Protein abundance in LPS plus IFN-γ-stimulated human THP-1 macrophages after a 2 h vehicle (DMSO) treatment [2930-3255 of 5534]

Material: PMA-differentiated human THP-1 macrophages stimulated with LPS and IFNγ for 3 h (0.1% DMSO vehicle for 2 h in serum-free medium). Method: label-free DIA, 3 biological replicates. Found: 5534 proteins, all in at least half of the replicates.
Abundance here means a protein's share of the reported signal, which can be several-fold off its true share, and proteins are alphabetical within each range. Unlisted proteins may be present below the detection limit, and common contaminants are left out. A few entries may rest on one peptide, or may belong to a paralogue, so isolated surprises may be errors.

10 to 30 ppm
{"gene": "AAMDC", "protein": "Mth938 domain-containing protein"}
{"gene": "AAMP", "protein": "Angio-associated migratory cell protein"}
{"gene": "ABCF3", "protein": "ATP-binding cassette sub-family F member 3"}
{"gene": "ABRAXAS2", "protein": "BRISC complex subunit Abraxas 2"}
{"gene": "ACSF3", "protein": "Malonate--CoA ligase ACSF3, mitochondrial"}
{"gene": "ADO", "protein": "2-aminoethanethiol dioxygenase"}
{"gene": "AFTPH", "protein": "Aftiphilin"}
{"gene": "AGO1", "protein": "Protein argonaute-1"}
{"gene": "AGPAT1", "protein": "1-acyl-sn-glycerol-3-phosphate acyltransferase alpha"}
{"gene": "AKAP8L", "protein": "A-kinase anchor protein 8-like"}
{"gene": "AKT1", "protein": "RAC-alpha serine/threonine-protein kinase"}
{"gene": "AKT1S1", "protein": "Proline-rich AKT1 substrate 1"}
{"gene": "ALDH3A2", "protein": "Aldehyde dehydrogenase family 3 member A2"}
{"gene": "ALG11", "protein": "GDP-Man:Man(3)GlcNAc(2)-PP-Dol alpha-1,2-mannosyltransferase"}
{"gene": "ALG8", "protein": "Dolichyl pyrophosphate Glc1Man9GlcNAc2 alpha-1,3-glucosyltransferase"}
{"gene": "ANLN", "protein": "Anillin"}
{"gene": "ANO10", "protein": "Anoctamin-10"}
{"gene": "APOBEC3G", "protein": "DNA dC->dU-editing enzyme APOBEC-3G"}
{"gene": "ARAF", "protein": "Serine/threonine-protein kinase A-Raf"}
{"gene": "ARHGAP9", "protein": "Rho GTPase-activating protein 9"}
{"gene": "ARL6IP5", "protein": "PRA1 family protein 3"}
{"gene": "ARLN", "protein": "Sarcoplasmic/endoplasmic reticulum calcium ATPase regulator ARLN"}
{"gene": "ATAD2", "protein": "ATPase family AAA domain-containing protein 2"}
{"gene": "B3GLCT", "protein": "Beta-1,3-glucosyltransferase"}
{"gene": "BCKDHB", "protein": "2-oxoisovalerate dehydrogenase subunit beta, mitochondrial"}
{"gene": "BNIP2", "protein": "BCL2/adenovirus E1B 19 kDa protein-interacting protein 2"}
{"gene": "BUD13", "protein": "BUD13 homolog"}
{"gene": "BUD23", "protein": "18S rRNA (guanine-N(7))-methyltransferase"}
{"gene": "C1orf122", "protein": "Uncharacterized protein C1orf122"}
{"gene": "C2CD5", "protein": "C2 domain-containing protein 5"}
{"gene": "C2orf49", "protein": "Ashwin"}
{"gene": "CARD19", "protein": "Caspase recruitment domain-containing protein 19"}
{"gene": "CASP10", "protein": "Caspase-10"}
{"gene": "CBLB", "protein": "E3 ubiquitin-protein ligase CBL-B"}
{"gene": "CCDC12", "protein": "Coiled-coil domain-containing protein 12"}
{"gene": "CCDC22", "protein": "Coiled-coil domain-containing protein 22"}
{"gene": "CCDC90B", "protein": "Coiled-coil domain-containing protein 90B, mitochondrial"}
{"gene": "CCDC93", "protein": "Coiled-coil domain-containing protein 93"}
{"gene": "CCNB1", "protein": "G2/mitotic-specific cyclin-B1"}
{"gene": "CDC16", "protein": "Cell division cycle protein 16 homolog"}
{"gene": "CEBPD", "protein": "CCAAT/enhancer-binding protein delta"}
{"gene": "CENPV", "protein": "Centromere protein V"}
{"gene": "CERT1", "protein": "Ceramide transfer protein"}
{"gene": "CHCHD7", "protein": "Coiled-coil-helix-coiled-coil-helix domain-containing protein 7"}
{"gene": "CHMP7", "protein": "Charged multivesicular body protein 7"}
{"gene": "CKAP2", "protein": "Cytoskeleton-associated protein 2"}
{"gene": "CKS2", "protein": "Cyclin-dependent kinases regulatory subunit 2"}
{"gene": "CLEC11A", "protein": "C-type lectin domain family 11 member A"}
{"gene": "CLYBL", "protein": "Citramalyl-CoA lyase, mitochondrial"}
{"gene": "CMSS1", "protein": "Protein CMSS1"}
{"gene": "CMTR1", "protein": "Cap-specific mRNA (nucleoside-2'-O-)-methyltransferase 1"}
{"gene": "CNOT11", "protein": "CCR4-NOT transcription complex subunit 11"}
{"gene": "CNOT2", "protein": "CCR4-NOT transcription complex subunit 2"}
{"gene": "COG2", "protein": "Conserved oligomeric Golgi complex subunit 2"}
{"gene": "COG3", "protein": "Conserved oligomeric Golgi complex subunit 3"}
{"gene": "COG6", "protein": "Conserved oligomeric Golgi complex subunit 6"}
{"gene": "COMMD9", "protein": "COMM domain-containing protein 9"}
{"gene": "COPS7A", "protein": "COP9 signalosome complex subunit 7a"}
{"gene": "COX7A2L", "protein": "Cytochrome c oxidase subunit 7A2-like, mitochondrial"}
{"gene": "CPSF4", "protein": "Cleavage and polyadenylation specificity factor subunit 4"}
{"gene": "CRYL1", "protein": "Lambda-crystallin homolog"}
{"gene": "CRYZ", "protein": "Quinone oxidoreductase"}
{"gene": "CSTF1", "protein": "Cleavage stimulation factor subunit 1"}
{"gene": "CSTF2T", "protein": "Cleavage stimulation factor subunit 2 tau variant"}
{"gene": "CWC22", "protein": "Pre-mRNA-splicing factor CWC22 homolog"}
{"gene": "CWC27", "protein": "Spliceosome-associated protein CWC27 homolog"}
{"gene": "CXCL11", "protein": "C-X-C motif chemokine 11"}
{"gene": "DAXX", "protein": "Death domain-associated protein 6"}
{"gene": "DCTN6", "protein": "Dynactin subunit 6"}
{"gene": "DCUN1D5", "protein": "DCN1-like protein 5"}
{"gene": "DDX20", "protein": "Probable ATP-dependent RNA helicase DDX20"}
{"gene": "DIAPH2", "protein": "Protein diaphanous homolog 2"}
{"gene": "DNAAF1", "protein": "Dynein axonemal assembly factor 1"}
{"gene": "DNAJB9", "protein": "DnaJ homolog subfamily B member 9"}
{"gene": "DNAJC2", "protein": "DnaJ homolog subfamily C member 2"}
{"gene": "DUS3L", "protein": "tRNA-dihydrouridine(47) synthase [NAD(P)(+)]-like"}
{"gene": "EED", "protein": "Polycomb protein EED"}
{"gene": "EEFSEC", "protein": "Selenocysteine-specific elongation factor"}
{"gene": "EHMT1", "protein": "Histone-lysine N-methyltransferase EHMT1"}
{"gene": "ERGIC1", "protein": "Endoplasmic reticulum-Golgi intermediate compartment protein 1"}
{"gene": "EXOSC6", "protein": "Exosome complex component MTR3"}
{"gene": "EXOSC7", "protein": "Exosome complex component RRP42"}
{"gene": "F13A1", "protein": "Coagulation factor XIII A chain"}
{"gene": "FAM118B", "protein": "Protein FAM118B"}
{"gene": "FAM210A", "protein": "Protein FAM210A"}
{"gene": "FAM91A1", "protein": "Protein FAM91A1"}
{"gene": "FCHSD1", "protein": "F-BAR and double SH3 domains protein 1"}
{"gene": "FECH", "protein": "Ferrochelatase, mitochondrial"}
{"gene": "FHOD1", "protein": "FH1/FH2 domain-containing protein 1"}
{"gene": "FLAD1", "protein": "FAD synthase"}
{"gene": "FMC1", "protein": "Protein FMC1 homolog"}
{"gene": "FOSL2", "protein": "Fos-related antigen 2"}
{"gene": "FOXJ3", "protein": "Forkhead box protein J3"}
{"gene": "GABPB1", "protein": "GA-binding protein subunit beta-1"}
{"gene": "GALNT1", "protein": "Polypeptide N-acetylgalactosaminyltransferase 1"}
{"gene": "GALNT7", "protein": "N-acetylgalactosaminyltransferase 7"}
{"gene": "GET4", "protein": "Golgi to ER traffic protein 4 homolog"}
{"gene": "GNPNAT1", "protein": "Glucosamine 6-phosphate N-acetyltransferase"}
{"gene": "GNPTG", "protein": "N-acetylglucosamine-1-phosphotransferase subunit gamma"}
{"gene": "GOLGA5", "protein": "Golgin subfamily A member 5"}
{"gene": "GOLM1", "protein": "Golgi membrane protein 1"}
{"gene": "GPR107", "protein": "Protein GPR107"}
{"gene": "GSDME", "protein": "Gasdermin-E"}
{"gene": "GSK3A", "protein": "Glycogen synthase kinase-3 alpha"}
{"gene": "GTPBP10", "protein": "GTP-binding protein 10"}
{"gene": "HACL1", "protein": "2-hydroxyacyl-CoA lyase 1"}
{"gene": "HIRIP3", "protein": "HIRA-interacting protein 3"}
{"gene": "HSF1", "protein": "Heat shock factor protein 1"}
{"gene": "HSPA14", "protein": "Heat shock 70 kDa protein 14"}
{"gene": "IGFBP7", "protein": "Insulin-like growth factor-binding protein 7"}
{"gene": "IMPACT", "protein": "Protein IMPACT"}
{"gene": "INPP1", "protein": "Inositol polyphosphate 1-phosphatase"}
{"gene": "INTS14", "protein": "Integrator complex subunit 14"}
{"gene": "ITPR2", "protein": "Inositol 1,4,5-trisphosphate-gated calcium channel ITPR2"}
{"gene": "KDSR", "protein": "3-ketodihydrosphingosine reductase"}
{"gene": "KIAA0930", "protein": "Uncharacterized protein KIAA0930"}
{"gene": "KIAA1143", "protein": "Uncharacterized protein KIAA1143"}
{"gene": "KIF3B", "protein": "Kinesin-like protein KIF3B"}
{"gene": "LAMC1", "protein": "Laminin subunit gamma-1"}
{"gene": "LANCL2", "protein": "LanC-like protein 2"}
{"gene": "LAT2", "protein": "Linker for activation of T-cells family member 2"}
{"gene": "LIG3", "protein": "DNA ligase 3"}
{"gene": "LMO7", "protein": "LIM domain only protein 7"}
{"gene": "LRP1", "protein": "Prolow-density lipoprotein receptor-related protein 1"}
{"gene": "LRRC40", "protein": "Leucine-rich repeat-containing protein 40"}
{"gene": "LUZP1", "protein": "Leucine zipper protein 1"}
{"gene": "MAD1L1", "protein": "Mitotic spindle assembly checkpoint protein MAD1"}
{"gene": "MAEA", "protein": "E3 ubiquitin-protein transferase MAEA"}
{"gene": "MAIP1", "protein": "m-AAA protease-interacting protein 1, mitochondrial"}
{"gene": "MAN1A1", "protein": "Mannosyl-oligosaccharide 1,2-alpha-mannosidase IA"}
{"gene": "MAP3K7", "protein": "Mitogen-activated protein kinase kinase kinase 7"}
{"gene": "MARK2", "protein": "Serine/threonine-protein kinase MARK2"}
{"gene": "MAX", "protein": "Protein max"}
{"gene": "MBD2", "protein": "Methyl-CpG-binding domain protein 2"}
{"gene": "MCRIP1", "protein": "Mapk-regulated corepressor-interacting protein 1"}
{"gene": "MDN1", "protein": "Midasin"}
{"gene": "MEAK7", "protein": "MTOR-associated protein MEAK7"}
{"gene": "METTL13", "protein": "eEF1A lysine and N-terminal methyltransferase"}
{"gene": "METTL26", "protein": "Methyltransferase-like 26"}
{"gene": "MFSD10", "protein": "Major facilitator superfamily domain-containing protein 10"}
{"gene": "MITD1", "protein": "MIT domain-containing protein 1"}
{"gene": "MLKL", "protein": "Mixed lineage kinase domain-like protein"}
{"gene": "MMAB", "protein": "Corrinoid adenosyltransferase MMAB"}
{"gene": "MOB3A", "protein": "MOB kinase activator 3A"}
{"gene": "MORC3", "protein": "MORC family CW-type zinc finger protein 3"}
{"gene": "MORF4L2", "protein": "Mortality factor 4-like protein 2"}
{"gene": "MRM3", "protein": "rRNA methyltransferase 3, mitochondrial"}
{"gene": "MRPL21", "protein": "Large ribosomal subunit protein bL21m"}
{"gene": "MRPL32", "protein": "Large ribosomal subunit protein bL32m"}
{"gene": "MRPL35", "protein": "Large ribosomal subunit protein bL35m"}
{"gene": "MRPL38", "protein": "Large ribosomal subunit protein mL38"}
{"gene": "MRPL4", "protein": "Large ribosomal subunit protein uL4m"}
{"gene": "MRPL53", "protein": "Large ribosomal subunit protein mL53"}
{"gene": "MRPS18B", "protein": "Small ribosomal subunit protein mS40"}
{"gene": "MRPS21", "protein": "Small ribosomal subunit protein bS21m"}
{"gene": "MRPS26", "protein": "Small ribosomal subunit protein mS26"}
{"gene": "MRPS34", "protein": "Small ribosomal subunit protein mS34"}
{"gene": "MSTO1", "protein": "Protein misato homolog 1"}
{"gene": "MTHFR", "protein": "Methylenetetrahydrofolate reductase (NADPH)"}
{"gene": "MTIF2", "protein": "Translation initiation factor IF-2, mitochondrial"}
{"gene": "MTMR10", "protein": "Myotubularin-related protein 10"}
{"gene": "MTMR6", "protein": "Phosphatidylinositol-3,5-bisphosphate 3-phosphatase MTMR6"}
{"gene": "MYD88", "protein": "Myeloid differentiation primary response protein MyD88"}
{"gene": "MYH11", "protein": "Myosin-11"}
{"gene": "NACC1", "protein": "Nucleus accumbens-associated protein 1"}
{"gene": "NAT1", "protein": "Arylamine N-acetyltransferase 1"}
{"gene": "NCAPH2", "protein": "Condensin-2 complex subunit H2"}
{"gene": "NCOA2", "protein": "Nuclear receptor coactivator 2"}
{"gene": "NDRG3", "protein": "Protein NDRG3"}
{"gene": "NDUFB8", "protein": "NADH dehydrogenase [ubiquinone] 1 beta subcomplex subunit 8, mitochondrial"}
{"gene": "NECTIN2", "protein": "Nectin-2"}
{"gene": "NHLRC2", "protein": "NHL repeat-containing protein 2"}
{"gene": "NKTR", "protein": "NK-tumor recognition protein"}
{"gene": "NMRAL1", "protein": "NmrA-like family domain-containing protein 1"}
{"gene": "NOC4L", "protein": "Nucleolar complex protein 4 homolog"}
{"gene": "NOL11", "protein": "Nucleolar protein 11"}
{"gene": "NOP53", "protein": "Ribosome biogenesis protein NOP53"}
{"gene": "NRP2", "protein": "Neuropilin-2"}
{"gene": "NSD3", "protein": "Histone-lysine N-methyltransferase NSD3"}
{"gene": "NSUN5", "protein": "28S rRNA (cytosine-C(5))-methyltransferase"}
{"gene": "NT5C2", "protein": "Cytosolic purine 5'-nucleotidase"}
{"gene": "NUBP1", "protein": "Cytosolic Fe-S cluster assembly factor NUBP1"}
{"gene": "NUDCD3", "protein": "NudC domain-containing protein 3"}
{"gene": "NUSAP1", "protein": "Nucleolar and spindle-associated protein 1"}
{"gene": "NVL", "protein": "Nuclear valosin-containing protein-like"}
{"gene": "OPLAH", "protein": "5-oxoprolinase"}
{"gene": "OSBPL11", "protein": "Oxysterol-binding protein-related protein 11"}
{"gene": "OXSM", "protein": "3-oxoacyl-[acyl-carrier-protein] synthase, mitochondrial"}
{"gene": "PALM2AKAP2", "protein": "PALM2-AKAP2 fusion protein"}
{"gene": "PAPSS2", "protein": "Bifunctional 3'-phosphoadenosine 5'-phosphosulfate synthase 2"}
{"gene": "PARP10", "protein": "Protein mono-ADP-ribosyltransferase PARP10"}
{"gene": "PARP12", "protein": "Protein mono-ADP-ribosyltransferase PARP12"}
{"gene": "PARVA", "protein": "Alpha-parvin"}
{"gene": "PC", "protein": "Pyruvate carboxylase, mitochondrial"}
{"gene": "PCTP", "protein": "Phosphatidylcholine transfer protein"}
{"gene": "PDE12", "protein": "2',5'-phosphodiesterase 12"}
{"gene": "PDE6D", "protein": "Retinal rod rhodopsin-sensitive cGMP 3',5'-cyclic phosphodiesterase subunit delta"}
{"gene": "PDLIM1", "protein": "PDZ and LIM domain protein 1"}
{"gene": "PHAX", "protein": "Phosphorylated adapter RNA export protein"}
{"gene": "PHC2", "protein": "Polyhomeotic-like protein 2"}
{"gene": "PHF2", "protein": "Lysine-specific demethylase PHF2"}
{"gene": "PI4K2A", "protein": "Phosphatidylinositol 4-kinase type 2-alpha"}
{"gene": "PIK3C2A", "protein": "Phosphatidylinositol 4-phosphate 3-kinase C2 domain-containing subunit alpha"}
{"gene": "PIK3CD", "protein": "Phosphatidylinositol 4,5-bisphosphate 3-kinase catalytic subunit delta isoform"}
{"gene": "PIK3R4", "protein": "Phosphoinositide 3-kinase regulatory subunit 4"}
{"gene": "PKIB", "protein": "cAMP-dependent protein kinase inhibitor beta"}
{"gene": "PLAUR", "protein": "Urokinase plasminogen activator surface receptor"}
{"gene": "PNKP", "protein": "Bifunctional polynucleotide phosphatase/kinase"}
{"gene": "PNPLA6", "protein": "Patatin-like phospholipase domain-containing protein 6"}
{"gene": "POFUT2", "protein": "GDP-fucose protein O-fucosyltransferase 2"}
{"gene": "POGLUT3", "protein": "Protein O-glucosyltransferase 3"}
{"gene": "POLD2", "protein": "DNA polymerase delta subunit 2"}
{"gene": "POLR1A", "protein": "DNA-directed RNA polymerase I subunit RPA1"}
{"gene": "POLR1F", "protein": "DNA-directed RNA polymerase I subunit RPA43"}
{"gene": "POLR1G", "protein": "DNA-directed RNA polymerase I subunit RPA34"}
{"gene": "POLR2G", "protein": "DNA-directed RNA polymerase II subunit RPB7"}
{"gene": "PON2", "protein": "Serum paraoxonase/arylesterase 2"}
{"gene": "PPP1R12C", "protein": "Protein phosphatase 1 regulatory subunit 12C"}
{"gene": "PPP2R5E", "protein": "Serine/threonine-protein phosphatase 2A 56 kDa regulatory subunit epsilon isoform"}
{"gene": "PPP6R2", "protein": "Serine/threonine-protein phosphatase 6 regulatory subunit 2"}
{"gene": "PRC1", "protein": "Protein regulator of cytokinesis 1"}
{"gene": "PRKAG1", "protein": "5'-AMP-activated protein kinase subunit gamma-1"}
{"gene": "PRKAR2B", "protein": "cAMP-dependent protein kinase type II-beta regulatory subunit"}
{"gene": "PRMT6", "protein": "Protein arginine N-methyltransferase 6"}
{"gene": "PRPSAP1", "protein": "Phosphoribosyl pyrophosphate synthase-associated protein 1"}
{"gene": "PRR11", "protein": "Proline-rich protein 11"}
{"gene": "PRXL2A", "protein": "Peroxiredoxin-like 2A"}
{"gene": "PSD4", "protein": "PH and SEC7 domain-containing protein 4"}
{"gene": "PSEN1", "protein": "Presenilin-1"}
{"gene": "PSME3IP1", "protein": "PSME3-interacting protein"}
{"gene": "PSMG3", "protein": "Proteasome assembly chaperone 3"}
{"gene": "PVR", "protein": "Poliovirus receptor"}
{"gene": "QRICH1", "protein": "Transcriptional regulator QRICH1"}
{"gene": "QSOX1", "protein": "Sulfhydryl oxidase 1"}
{"gene": "QTRT1", "protein": "Queuine tRNA-ribosyltransferase catalytic subunit 1"}
{"gene": "RAB24", "protein": "Ras-related protein Rab-24"}
{"gene": "RAB3D", "protein": "Ras-related protein Rab-3D"}
{"gene": "RAB4B", "protein": "Ras-related protein Rab-4B"}
{"gene": "RABGAP1L", "protein": "Rab GTPase-activating protein 1-like"}
{"gene": "RANBP9", "protein": "Ran-binding protein 9"}
{"gene": "RASSF4", "protein": "Ras association domain-containing protein 4"}
{"gene": "RBBP6", "protein": "E3 ubiquitin-protein ligase RBBP6"}
{"gene": "RCL1", "protein": "RNA 3'-terminal phosphate cyclase-like protein"}
{"gene": "RFC1", "protein": "Replication factor C subunit 1"}
{"gene": "RNF214", "protein": "RING finger protein 214"}
{"gene": "RNF40", "protein": "E3 ubiquitin-protein ligase BRE1B"}
{"gene": "ROCK2", "protein": "Rho-associated protein kinase 2"}
{"gene": "RPTOR", "protein": "Regulatory-associated protein of mTOR"}
{"gene": "RUNX3", "protein": "Runt-related transcription factor 3"}
{"gene": "RUSF1", "protein": "RUS family member 1"}
{"gene": "RYBP", "protein": "RING1 and YY1-binding protein"}
{"gene": "S100A12", "protein": "Protein S100-A12"}
{"gene": "SATB1", "protein": "DNA-binding protein SATB1"}
{"gene": "SCARB1", "protein": "Scavenger receptor class B member 1"}
{"gene": "SCFD2", "protein": "Sec1 family domain-containing protein 2"}
{"gene": "SCYL2", "protein": "SCY1-like protein 2"}
{"gene": "SEC23A", "protein": "Protein transport protein Sec23A"}
{"gene": "SH3GLB2", "protein": "Endophilin-B2"}
{"gene": "SIPA1", "protein": "Signal-induced proliferation-associated protein 1"}
{"gene": "SIRT2", "protein": "NAD-dependent protein deacetylase sirtuin-2"}
{"gene": "SKIC2", "protein": "Superkiller complex protein 2"}
{"gene": "SLC12A2", "protein": "Solute carrier family 12 member 2"}
{"gene": "SLC20A2", "protein": "Sodium-dependent phosphate transporter 2"}
{"gene": "SLC35E1", "protein": "Solute carrier family 35 member E1"}
{"gene": "SLC4A7", "protein": "Sodium bicarbonate cotransporter 3"}
{"gene": "SLC9A1", "protein": "Sodium/hydrogen exchanger 1"}
{"gene": "SLK", "protein": "STE20-like serine/threonine-protein kinase"}
{"gene": "SMG9", "protein": "Nonsense-mediated mRNA decay factor SMG9"}
{"gene": "SOAT1", "protein": "Sterol O-acyltransferase 1"}
{"gene": "SPART", "protein": "Spartin"}
{"gene": "SPEN", "protein": "Msx2-interacting protein"}
{"gene": "SRFBP1", "protein": "Serum response factor-binding protein 1"}
{"gene": "STAM", "protein": "Signal transducing adapter molecule 1"}
{"gene": "STK3", "protein": "Serine/threonine-protein kinase 3"}
{"gene": "STRIP1", "protein": "Striatin-interacting protein 1"}
{"gene": "STX3", "protein": "Syntaxin-3"}
{"gene": "STX6", "protein": "Syntaxin-6"}
{"gene": "TBK1", "protein": "Serine/threonine-protein kinase TBK1"}
{"gene": "TERF2", "protein": "Telomeric repeat-binding factor 2"}
{"gene": "TFCP2", "protein": "Alpha-globin transcription factor CP2"}
{"gene": "TFIP11", "protein": "Tuftelin-interacting protein 11"}
{"gene": "THEMIS2", "protein": "Protein THEMIS2"}
{"gene": "TIMM22", "protein": "Mitochondrial import inner membrane translocase subunit Tim22"}
{"gene": "TIMM29", "protein": "Mitochondrial import inner membrane translocase subunit Tim29"}
{"gene": "TMED1", "protein": "Transmembrane emp24 domain-containing protein 1"}
{"gene": "TMEM106A", "protein": "Transmembrane protein 106A"}
{"gene": "TMEM68", "protein": "DGAT1/2-independent enzyme synthesizing storage lipids"}
{"gene": "TMEM70", "protein": "Transmembrane protein 70, mitochondrial"}
{"gene": "TOMM7", "protein": "Mitochondrial import receptor subunit TOM7 homolog"}
{"gene": "TOR1A", "protein": "Torsin-1A"}
{"gene": "TOR2A", "protein": "Torsin-2A"}
{"gene": "TP53BP1", "protein": "TP53-binding protein 1"}
{"gene": "TRAPPC11", "protein": "Trafficking protein particle complex subunit 11"}
{"gene": "TRAPPC5", "protein": "Trafficking protein particle complex subunit 5"}
{"gene": "TREX1", "protein": "Three-prime repair exonuclease 1"}
{"gene": "TRIM4", "protein": "E3 ubiquitin-protein ligase TRIM4"}
{"gene": "TRIP10", "protein": "Cdc42-interacting protein 4"}
{"gene": "TRIP11", "protein": "Thyroid receptor-interacting protein 11"}
{"gene": "TRIP12", "protein": "E3 ubiquitin-protein ligase TRIP12"}
{"gene": "TRIP6", "protein": "Thyroid receptor-interacting protein 6"}
{"gene": "TRMT1L", "protein": "tRNA (guanine(27)-N(2))-dimethyltransferase"}
{"gene": "TSC22D4", "protein": "TSC22 domain family protein 4"}
{"gene": "TTC19", "protein": "Tetratricopeptide repeat protein 19, mitochondrial"}
{"gene": "UBAC1", "protein": "Ubiquitin-associated domain-containing protein 1"}
{"gene": "UBE4A", "protein": "Ubiquitin conjugation factor E4 A"}
{"gene": "UCK2", "protein": "Uridine-cytidine kinase 2"}
{"gene": "UCKL1", "protein": "Uridine-cytidine kinase-like 1"}
{"gene": "UQCC4", "protein": "Ubiquinol-cytochrome c reductase complex assembly factor 4"}
{"gene": "USP48", "protein": "Ubiquitin carboxyl-terminal hydrolase 48"}
{"gene": "USP8", "protein": "Ubiquitin carboxyl-terminal hydrolase 8"}
{"gene": "UTP11", "protein": "Probable U3 small nucleolar RNA-associated protein 11"}
{"gene": "VIPAS39", "protein": "Spermatogenesis-defective protein 39 homolog"}
{"gene": "VKORC1L1", "protein": "Vitamin K epoxide reductase complex subunit 1-like protein 1"}
{"gene": "VMP1", "protein": "Vacuole membrane protein 1"}
{"gene": "VPS11", "protein": "Vacuolar protein sorting-associated protein 11 homolog"}
{"gene": "VPS26B", "protein": "Vacuolar protein sorting-associated protein 26B"}
{"gene": "VPS35L", "protein": "VPS35 endosomal protein-sorting factor-like"}
{"gene": "VPS45", "protein": "Vacuolar protein sorting-associated protein 45"}
{"gene": "WASHC4", "protein": "WASH complex subunit 4"}
{"gene": "WDR18", "protein": "WD repeat-containing protein 18"}
{"gene": "XPNPEP3", "protein": "Xaa-Pro aminopeptidase 3"}
{"gene": "XPO4", "protein": "Exportin-4"}
{"gene": "XYLB", "protein": "Xylulose kinase"}
{"gene": "YIF1B", "protein": "Protein YIF1B"}
{"gene": "ZNF148", "protein": "Zinc finger protein 148"}
{"gene": "ZNFX1", "protein": "NFX1-type zinc finger-containing protein 1"}